Cdk6 (Cyclin-dependent kinase 6) in Rattus norvegicus

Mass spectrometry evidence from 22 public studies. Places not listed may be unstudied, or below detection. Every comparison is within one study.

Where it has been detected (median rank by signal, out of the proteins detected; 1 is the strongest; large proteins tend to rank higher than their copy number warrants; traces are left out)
PC12 cells: #830 of 3900 (1 study)
cardiomyocytes: #1300 of 4000 (1 study)
astrocytes: #1500 of 3700 (1 study)
RCS cells: #1500 of 3400 (1 study)
thymus: #1600 of 3800 (1 study)
cultured neuronal cells: #2200 of 6300 (1 study)
lung: #2500 of 7600 (2 studies, 1800 to 3300)
spinal cord: #3600 of 7100 (1 study)
primitive heart tube: #3600 of 7100 (1 study)
spermatids: #2800 of 4200 (1 study)
neurointermediate lobe of pituitary: #3800 of 7400 (2 studies, 3000 to 4600)
kidney: #4000 of 7600 (2 studies, 3900 to 4100)
right atrium: #3800 of 5700 (1 study)
heart primordium: #4400 of 7200 (1 study)
kidney tubules: #4100 of 5900 (1 study)
bone marrow mesenchymal stromal cells: #4500 of 7300 (1 study)

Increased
NHE6 knockout vs wild type — hippocampus of 8.5-month-old male rats — 1.7x (n=7)
Tbx18 transduction vs GFP transduction — neonatal rat ventricular myocytes in culture — 1.6x (n=5)

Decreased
angiotumoroid (tumor cells plus microvascular fragments) vs tumor cell spheroid — angiotumoroids of primary rat breast tumor cells co-cultured with adipose-derived microvascular fragments in low-attachment culture vs spheroids of primary rat breast tumor cells grown in low-attachment culture — 2.1x (n=4)

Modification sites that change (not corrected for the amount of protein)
S319 phosphorylation (F1MA87): DNP vs untreated — differentiated rat L6 myotubes — 2.5x higher (n=4)
S319 phosphorylation (F1MA87): hyperosmotic stress vs untreated — differentiated rat L6 myotubes — 2.1x higher (n=3)